Bos taurus CRYZ, Zeta-crystallin

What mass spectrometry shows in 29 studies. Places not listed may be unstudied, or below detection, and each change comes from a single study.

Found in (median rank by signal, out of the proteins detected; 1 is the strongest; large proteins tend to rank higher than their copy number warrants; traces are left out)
kidney	rank 88 of 5200 (1 study)
liver	rank 60 of 720 (1 study)
vitreous humor	rank 170 of 1200 (1 study)
submandibular gland	rank 300 of 3100 (1 study)
anterior pituitary	rank 410 of 3800 (1 study)
rumen wall	rank 170 of 560 (1 study)
skeletal muscle	rank 190 of 590 (2 studies, 170 to 220)
longissimus thoracis muscle	rank 220 of 600 (1 study)
testis	rank 680 of 4400 (1 study)
arcuate nucleus	rank 740 of 4300 (1 study)
4-6 cell embryo	rank 490 of 1600 (1 study)
blastocyst	rank 580 of 2200 (2 studies, 300 to 870)
oocytes	rank 360 of 840 (1 study)
cerebral cortex	rank 490 of 1200 (1 study)
endometrial epithelial cells	rank 610 of 1700 (1 study)
rumen epithelium	rank 830 of 3000 (1 study)
8-12 cell embryo	rank 630 of 1600 (1 study)
MDBK cells	rank 890 of 3100 (1 study)
MDBK cells (Bos taurus with Caprine alphaherpesvirus 1)	rank 940 of 3100 (1 study)
soft palate epithelial cells (Bos taurus with Foot-and-mouth disease virus)	rank 930 of 2400 (1 study)
myoblasts	rank 1400 of 4800 (1 study)
sperm	rank 850 of 1700 (3 studies, 650 to 870)
embryo	rank 890 of 1700 (1 study)
granulosa cells	rank 1500 of 4100 (1 study)
corpus luteum	rank 1200 of 1700 (1 study)

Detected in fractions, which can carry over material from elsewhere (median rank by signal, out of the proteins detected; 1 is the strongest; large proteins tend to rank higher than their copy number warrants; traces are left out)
lens cortex, insoluble fraction	rank 14 of 1200 (1 study)
lens cortex, soluble fraction	rank 15 of 710 (1 study)
ovarian medulla, decellularized extracellular matrix	rank 420 of 2200 (1 study)
heart, mitochondria	rank 590 of 3500 (1 study)
rod outer segments, membranes	rank 690 of 2900 (1 study)
oviduct, decellularized extracellular matrix	rank 640 of 2500 (1 study)

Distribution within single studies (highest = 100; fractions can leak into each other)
ovarian medulla decellularized extracellular matrix 100, ovarian cortex decellularized extracellular matrix 61, oviduct decellularized extracellular matrix 57, endometrium decellularized extracellular matrix 33

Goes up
corpus luteum of German Fleckvieh dairy cows; estrous cycle day 8-12 vs day 5-7: 2.9-fold (n=8)
primary bovine myoblast lines derived from skeletal muscle and expanded in culture; conventional differentiation medium vs undifferentiated myoblasts in myoblast medium: 1.5-fold (n=2)

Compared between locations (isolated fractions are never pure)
Bos taurus decellularized extracellular matrix; endometrium vs oviduct: 1.6-fold lower (n=10)
insoluble fraction of lens cortex fiber cells from bovine lenses; outer cortex region 1 vs outer cortex region 2: 1.7-fold lower (n=4)
insoluble fraction of lens cortex fiber cells from bovine lenses; outer cortex region 2 vs inner cortex: 2.2-fold lower (n=4)